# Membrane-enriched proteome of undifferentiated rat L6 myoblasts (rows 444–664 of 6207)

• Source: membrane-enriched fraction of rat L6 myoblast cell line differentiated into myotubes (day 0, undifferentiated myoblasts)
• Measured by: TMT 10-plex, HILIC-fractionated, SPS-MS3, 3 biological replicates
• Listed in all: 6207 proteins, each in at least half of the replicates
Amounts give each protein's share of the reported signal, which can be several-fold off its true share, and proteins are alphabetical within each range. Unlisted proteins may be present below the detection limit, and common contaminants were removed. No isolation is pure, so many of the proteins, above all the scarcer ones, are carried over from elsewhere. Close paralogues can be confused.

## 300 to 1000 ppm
Iron-sulfur clusters transporter ABCB7, mitochondrial (Abcb7) [Q704E8]; Acetyl-CoA carboxylase 1 (Acaca) [P11497]; Isoform of P16638, ATP-citrate synthase (Acly) [G3V9G4]; Long-chain-fatty-acid--CoA ligase 4 (Acsl4) [O35547]; Protein Adam19 (Adam19) [D3ZPM7]; Protein Adam9 (Adam9) [E9PTA4]; Isoform of Q03343, Adenylate cyclase 6, isoform CRA_a (Adcy6) [A0A0G2K429]; Isoform of Q9EQR2, Alkyldihydroxyacetonephosphate synthase, peroxisomal (Agps) [F1M9Q8]; Protein Aldh18a1 (Aldh18a1) [D3ZIE9]; Isoform of P30839, Fatty aldehyde dehydrogenase (Aldh3a2) [A0A0G2JY43]; Protein Alyref (Alyref) [D3ZXH7].
Anoctamin (Ano10) [D3ZF54]; Isoform of P62944, AP complex subunit beta (Ap2b1) [Q3ZB97]; Coatomer subunit delta (Arcn1) [Q66H80]; ADP-ribosylation factor-like protein 8B (Arl8b) [Q66HA6]; Protein Asph (Asph) [A0A0G2K2B5]; Phospholipid-transporting ATPase (Atp11c) [D3ZFC5]; Sodium/potassium-transporting ATPase subunit beta-1 (Atp1b1) [P07340]; V-type proton ATPase 116 kDa subunit a 1 (Atp6v0a1) [P25286]; ATPase, H+ transporting, lysosomal 38kDa, V0 subunit d1 (Atp6v0d1) [Q5M7T6]; Probable phospholipid-transporting ATPase IIB (Atp9b) [D4ABB8]; Bromodomain adjacent to zinc finger domain protein 1B (Baz1b) [G3V661].
Basigin (Bsg) [P26453]; Soluble calcium-activated nucleotidase 1 (Cant1) [Q8K4Y7]; Adenylyl cyclase-associated protein 1 (Cap1) [Q08163]; Isoform of Q8R4C0, Calpain-5 (Capn5) [G3V7U6]; Caveolae-associated protein 2 (Cavin2) [Q66H98]; Coiled-coil domain-containing protein 8 (Ccdc8) [P62521]; Coiled-coil domain-containing protein 80 (Ccdc80) [Q6QD51]; Coiled-coil domain-containing protein 90B, mitochondrial (Ccdc90b) [Q4V897]; CCN family member 2 (Ccn2) [Q9R1E9]; Serine/threonine-protein kinase MRCK beta (Cdc42bpb) [Q7TT49]; Cadherin 15 (Cdh15) [Q75NI5].
Isoform of Q3T1K1, Longevity assurance homolog 2 (S. cerevisiae) (Cers2) [G3V8V4]; Coiled-coil-helix-coiled-coil-helix domain containing 3 (Predicted), isoform CRA_a (Chchd3) [D3ZUX5]; MICOS complex subunit Mic25 (Chchd6) [D4A7N1]; Protein Chd4 (Chd4) [E9PU01]; CDGSH iron-sulfur domain-containing protein 1 (Cisd1) [B0K020]; Protein Ckap5 (Ckap5) [F1M949]; Isoform of Q99JD4, CLIP-associating protein 2 (Clasp2) [A0A0G2JZM8]; Chloride channel CLIC-like protein 1 (Clcc1) [Q9WU61]; CXADR-like membrane protein (Clmp) [Q8K1G0]; Calponin-3 (Cnn3) [P37397]; Coronin (Coro1c) [G3V624].
Isoform of P80430, Cytochrome c oxidase subunit 6B1 (Cox6b1) [D3ZD09]; Isoform of Q9JHW1, Carboxypeptidase D (Cpd) [F1LPC6]; Carnitine O-palmitoyltransferase 1, liver isoform (Cpt1a) [P32198]; Alpha-crystallin B chain (Cryab) [P23928]; Chromosome segregation 1-like (S. cerevisiae) (Predicted) (Cse1l) [D3ZPR0]; Homeobox protein cut-like 1 (Cux1) [P53565]; Cytochrome b5 type B (Cyb5b) [P04166]; Isoform of Q5EB81, NADH-cytochrome b5 reductase (Cyb5r1) [G3V9S0]; NADH-cytochrome b5 reductase 3 (Cyb5r3) [P20070]; Cytochrome c-1 (Predicted), isoform CRA_c (Cyc1) [D3ZFQ8]; Isoform of Q6P7D4, Cytochrome P450 20A1 (Cyp20a1) [F1LSK6].
Lanosterol 14-alpha demethylase (Cyp51a1) [Q64654]; Isoform of P28023, Dynactin subunit 1 (Dctn1) [A0A0G2K428]; DEAD (Asp-Glu-Ala-Asp) box polypeptide 5 (Ddx5) [Q6AYI1]; DEAH (Asp-Glu-Ala-His) box polypeptide 9 (Predicted) (Dhx9) [D4A9D6]; H/ACA ribonucleoprotein complex subunit DKC1 (Dkc1) [P40615]; Protein Dnajc1 (Dnajc1) [F1LVX1]; Protein Dock1 (Dock1) [D3ZZW1]; Eukaryotic translation initiation factor 3 subunit C (Eif3c) [B5DFC8]; Protein Eif4g2 (Eif4g2) [F1LN59]; ER membrane protein complex subunit 2 (Emc2) [B0BNG0]; Ectonucleotide pyrophosphatase/phosphodiesterase family member 1 (Enpp1) [Q924C3].
Receptor protein-tyrosine kinase (Ephb2) [A0A0G2JY48]; Erlin-2 (Erlin2) [B5DEH2]; Isoform of Q6UPR8, Endoplasmic reticulum metallopeptidase 1 (Ermp1) [F1M6W2]; Exdl2 protein (Exd2) [B2GUW4]; Protein Fam120a (Fam120a) [D4AB03]; Isoform of Q810F4, Protein FAM3C (Fam3c) [A0A0G2JUB0]; Isoform of Q6EV76, Alpha-(1,6)-fucosyltransferase (Fut8) [D4IGX4]; Alpha glucosidase 2 alpha neutral subunit (Predicted) (Ganab) [D3ZAN3]; Rab GDP dissociation inhibitor beta (Gdi2) [P50399]; Isoform of P82808, Glutamine fructose-6-phosphate transaminase 1, isoform CRA_a (Gfpt1) [A0A0G2KB56]; Isoform of Q9JID2, Guanine nucleotide binding protein, alpha 11 (Gna11) [G3V6Q6].
Guanine nucleotide-binding protein G(I)/G(S)/G(T) subunit beta-2 (Gnb2) [P54313]; Isoform of Q3ZU82, Golgi autoantigen, golgin subfamily a, 5, isoform CRA_a (Golga5) [G3V6Z7]; G1 to S phase transition 1 (Gspt1) [Q6AYD5]; Protein Hacd3 (Hacd3) [D4ABI7]; Protein Hccs (Hccs) [D3ZL85]; Protein Hectd1 (Hectd1) [D3ZLS5]; Heterochromatin protein 1-binding protein 3 (Hp1bp3) [Q6P747]; Heparan sulfate 2-O-sulfotransferase 1, isoform CRA_a (Hs2st1) [G3V7N0]; Isoform of P97852, Hsd17b4 protein (Hsd17b4) [Q6IN39]; Heat shock 70 kDa protein 4 (Hspa4) [O88600]; 60 kDa heat shock protein, mitochondrial (Hspd1) [P63039].
Heat shock protein 105 kDa (Hsph1) [Q66HA8]; Serine protease HTRA1 (Htra1) [Q9QZK5]; Isoform of P51593, E3 ubiquitin-protein ligase HUWE1 (Huwe1) [A0A0G2JVW5]; Isoleucine-tRNA synthetase (Predicted) (Iars) [F1LS86]; Isoform of P15127, Tyrosine-protein kinase receptor (Insr) [T2CB11]; Junctional adhesion molecule C (Jam3) [Q68FQ2]; Kin of IRRE-like protein 1 (Kirrel1) [Q6X936]; Laminin, alpha 5, isoform CRA_a (Lama5) [F1MAN8]; Protein Lamb1 (Lamb1) [D3ZQN7]; Protein Large (Large) [A0A0G2K618]; Isoform of P04642, L-lactate dehydrogenase (Ldha) [B5DEN4].
Galectin-1 (Lgals1) [P11762]; Limb and neural patterns (Lnp) [A0JN29]; 60S ribosomal protein L36 (LOC100361060) [D3ZZ95]; Protein LOC100362298 (LOC100362298) [D3ZM33]; Protein LOC100910017 (LOC100910017) [D3ZX87]; ATP-dependent zinc metalloprotease YME1L1 (LOC100910779) [G3V886]; Isoform of P52504, NADH dehydrogenase [ubiquinone] iron-sulfur protein 6, mitochondrial (LOC100912599) [D3ZCZ9]; Protein Lrig1 (Lrig1) [D3ZD84]; Volume-regulated anion channel subunit LRRC8A (Lrrc8a) [Q4V8I7]; Isoform of Q00918, Latent transforming growth factor beta binding protein 1 (Ltbp1) [D3ZAA3]; alpha-1,2-Mannosidase (Man1a2) [D3ZR49].
Isoform of A0A0G2JWG1, Alpha-mannosidase (Man2a2) [D4A4J3]; Isoform of Q5M7W5, Microtubule-associated protein (Map4) [A0A0G2JW88]; Isoform of Q62724, DNA helicase (Mcm6) [A9CMB8]; Protein Mcu (Mcu) [M0RDI5]; Malate dehydrogenase, mitochondrial (Mdh2) [P04636]; Mitofusin-1 (Mfn1) [Q8R4Z9]; Alpha-1,3-mannosyl-glycoprotein 2-beta-N-acetylglucosaminyltransferase (Mgat1) [Q09325]; Alpha-1,6-mannosyl-glycoprotein 2-beta-N-acetylglucosaminyltransferase (Mgat2) [Q09326]; Protein Mov10 (Mov10) [D3ZUC2]; Mthfd1l protein (Mthfd1l) [B2GUZ3]; Isoform of Q6VBQ5, Myadm protein (Myadm) [Q05BA4].
Unconventional myosin-Id (Myo1d) [Q63357]; BOS complex subunit NCLN (Ncln) [Q5XIA1]; NADH dehydrogenase [ubiquinone] 1 alpha subcomplex subunit 10, mitochondrial (Ndufa10) [Q561S0]; NADH dehydrogenase [ubiquinone] 1 alpha subcomplex subunit 5 (Ndufa5) [Q63362]; Protein LOC688963 (Ndufb4) [F1LPG5]; NADH dehydrogenase (Ubiquinone) Fe-S protein 3 (Predicted), isoform CRA_c (Ndufs3) [D3ZG43]; Nidogen-2 (Nid2) [B5DFC9]; Nucleolar protein 16 (Nop16) [Q1RP77]; Isoform of P97546, Neuroplastin (Nptn) [D3ZDF0]; Nucleoporin 205kDa (Predicted) (Nup205) [D4A7R3]; Ornithine aminotransferase, mitochondrial (Oat) [P04182].
Oxysterol-binding protein (Osbpl8) [A0A0G2JXN8]; Sister chromatid cohesion protein PDS5 homolog A (Pds5a) [A4L9P7]; Isoform of Q6TRW4, Sister chromatid cohesion protein PDS5 homolog B (Pds5b) [D3ZXE2]; PDZ domain containing 8 (Predicted) (Pdzd8) [D3ZXY2]; Profilin-1 (Pfn1) [P62963]; Membrane-associated progesterone receptor component 2 (Pgrmc2) [Q5XIU9]; D-3-phosphoglycerate dehydrogenase (Phgdh) [O08651]; Isoform of P70496, Phospholipase D1 (Pld1) [A0A0G2K5R0]; Isoform of Q63598, Plastin 3 (T-isoform), isoform CRA_a (Pls3) [F1LPK7]; Peroxiredoxin-4 (Prdx4) [Q9Z0V5]; Proteasome subunit alpha type-1 (Psma1) [P18420].
Proteasome subunit alpha type-5 (Psma5) [P34064]; 26S proteasome regulatory subunit 4 (Psmc1) [P62193]; 26S proteasome regulatory subunit 6B (Psmc4) [Q63570]; 26S proteasome regulatory subunit 8 (Psmc5) [P62198]; Tyrosine-protein phosphatase non-receptor type 1 (Ptpn1) [P20417]; Pyrroline-5-carboxylate reductase (Pycr1) [D3ZXI0]; Ras-related protein Rab-18 (Rab18) [Q5EB77]; Ras-related protein Rab-35 (Rab35) [Q5U316]; Ras-related protein Rab-5A (Rab5a) [M0RC99]; Isoform of Q9WVB1, RCG39700, isoform CRA_d (Rab6a) [A0A0H2UHP9]; Small ribosomal subunit protein RACK1 (Rack1) [P63245].
GTP-binding nuclear protein Ran (Ran) [P62828]; Arginine--tRNA ligase, cytoplasmic (Rars1) [P40329]; Protein Rdh14 (Rdh14) [D3ZUY0]; Isoform of Q8VHE9, All-trans-13,14-dihydroretinol saturase, isoform CRA_b (Retsat) [G3V7V6]; Isoform of Q499P8, Protein RGD1310127 (RGD1310127) [G3V8P5]; Protein Rhog (Rhog) [Q32PX6]; Isoform of Q62868, Rho-associated protein kinase (Rock2) [A0A0G2K5N6]; Large ribosomal subunit protein eL20 (Rpl18a) [P62718]; Large ribosomal subunit protein eL19 (Rpl19) [P84100]; Large ribosomal subunit protein uL6 (Rpl9) [P17077]; Large ribosomal subunit protein uL10 (Rplp0) [P19945].
Small ribosomal subunit protein uS17 (Rps11) [P62282]; Ribosomal protein S6 kinase (Rps6ka3) [D3Z8E0]; Protein Rrp12 (Rrp12) [M0R3M8]; Protein Rrp1b (Rrp1b) [D3ZY39]; Protein Sacs (Sacs) [D4A1D3]; Sec1 family domain-containing protein 1 (Scfd1) [Q62991]; Isoform of Q91ZS3, 45 kDa calcium-binding protein (Sdf4) [A0A0G2JSR9]; Signal peptidase complex catalytic subunit SEC11A (Sec11a) [P42667]; Isoform of Q9WVC0, Septin-7 (Sept7) [D4A0F5]; Serine hydroxymethyltransferase (Shmt2) [Q5U3Z7]; Amino acid transporter (Slc1a4) [Q76GL9].
Mitochondrial dicarboxylate carrier (Slc25a10) [O89035]; Structural maintenance of chromosomes protein 1A (Smc1a) [Q9Z1M9]; Isoform of P97690, Structural maintenance of chromosomes protein (Smc3) [D4A1B9]; Synaptosomal-associated protein 23 (Snap23) [O70377]; Isoform of O54861, Sortilin (Sort1) [R9PXZ5]; Mitochondrial inner membrane m-AAA protease component paraplegin (Spg7) [Q7TT47]; Signal recognition particle subunit SRP68 (Srp68) [B2RYI2]; Protein LOC100910660 (Srsf3) [Q0ZFS8]; Isoform of A0A0G2JX93, Signal transducer and activator of transcription (Stat1) [F1M9D6]; Protein Stim2 (Stim2) [D4A5X1]; Isoform of P50279, Epimorphin, isoform CRA_a (Stx2) [G3V632].
Syntaxin-5 (Stx5) [Q08851]; Syntaxin-7 (Stx7) [O70257]; Protein Tacc1 (Tacc1) [A0A0G2K9K2]; Isoform of P35435, ATP synthase subunit gamma, mitochondrial (Taf3) [Q6QI09]; Transaldolase (Taldo1) [Q9EQS0]; Protein Tardbp (Tardbp) [I6L9G6]; V-type proton ATPase subunit a (Tcirg1) [G3V887]; T-complex protein 1 subunit alpha (Tcp1) [P28480]; Thy-1 membrane glycoprotein (Thy1) [P01830]; Transketolase (Tkt) [P50137]; Transmembrane 9 superfamily member 1 (Tm9sf1) [Q66HF2].
Transmembrane emp24 domain-containing protein 2 (Tmed2) [Q63524]; Transmembrane emp24 domain-containing protein 7 (Tmed7) [D3ZTX0]; Protein Tmx3 (Tmx3) [M0R402]; Protein Tmx4 (Tmx4) [G3V912]; Protein Tnc (Tnc) [A0A0G2K1L0]; Isoform of P41516, DNA topoisomerase 2 (Top2a) [A0A0G2JWP8]; Tripeptidyl-peptidase 2 (Tpp2) [Q64560]; Nucleoprotein TPR (Tpr) [F1MA98]; Protein Tubb6 (Tubb6) [Q4QQV0]; Ubiquitin-like modifier-activating enzyme 1 (Uba1) [Q5U300]; Protein Ubap2l (Ubap2l) [E9PTR4].
Cytochrome b-c1 complex subunit 1, mitochondrial (Uqcrc1) [Q68FY0]; Cytochrome b-c1 complex subunit Rieske, mitochondrial (Uqcrfs1) [P20788]; Protein Use1 (Use1) [F1LQ22]; Vesicle-associated membrane protein 8 (Vamp8) [Q9WUF4]; Valine--tRNA ligase (Vars1) [Q04462]; Protein Vps35 (Vps35) [G3V8A5]; Protein Vrk2 (Vrk2) [A0A0G2JVP1]; Vesicle transport through interaction with t-SNAREs homolog 1A (Vti1a) [Q9JI51]; Protein Wbscr17 (Wbscr17) [A0A096MIV6]; Tyrosine-protein kinase Yes (Yes1) [F1LM93]; 14-3-3 protein epsilon (Ywhae) [P62260].
Centromere/kinetochore protein zw10 homolog (Zw10) [Q4V8C2].